**Arabidopsis thaliana At5g18400, Anamorsin homolog [Q8L7Z3]**

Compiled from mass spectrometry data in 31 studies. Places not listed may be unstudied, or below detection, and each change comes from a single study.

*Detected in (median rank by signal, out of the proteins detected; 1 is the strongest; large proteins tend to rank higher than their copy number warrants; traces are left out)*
- shoot  #2000 of 6100 (2 studies, 1900 to 2000)
- seed  #2400 of 7800 (1 study)
- whole plant  #1900 of 4800 (4 studies, 550 to 3900)
- root  #2400 of 6600 (5 studies, 1500 to 4100)
- seedling  #2300 of 5400 (9 studies, middle half 2200 to 2500)
- cultured cells  #1900 of 3500 (3 studies, 760 to 3300)
- mature pollen  #2000 of 3700 (1 study)
- rosette  #2400 of 4600 (2 studies, 2200 to 2600)
- cell suspension culture  #2500 of 4800 (1 study)
- leaf epidermis (Arabidopsis thaliana with Fusarium graminearum)  #2400 of 3600 (1 study)

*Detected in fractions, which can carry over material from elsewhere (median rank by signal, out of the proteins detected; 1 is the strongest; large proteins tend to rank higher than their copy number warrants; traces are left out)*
- chloroplasts  #990 of 3700 (1 study)
- seed, polysomes  #1400 of 5300 (1 study)
- cell suspension culture, soluble fraction  #1700 of 6000 (1 study)

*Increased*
- combined high light and chilling stress (72 h) vs control conditions, in Col-0 [rosette leaves of Arabidopsis thaliana Col-0 plants]: 2.3x (n=3)
- gun1-101 clpc1 double mutant (20 days) vs wild type (11 days) [seedlings of Arabidopsis thaliana Col-0]: 1.8x (n=3)
- var1-1 mutant vs wild type, at 22 °C [whole Arabidopsis thaliana plants]: 2.2x (n=3)
- var1-1 mutant vs wild type, under cold stress at 12 °C [whole Arabidopsis thaliana plants]: 2.3x (n=3)

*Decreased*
- carbon starvation vs control with carbon, in atg5 knockout [Arabidopsis thaliana plants]: 2.1x (n=4)
- carbon starvation vs control with carbon, in atg7 knockout [Arabidopsis thaliana plants]: 1.5x (n=4)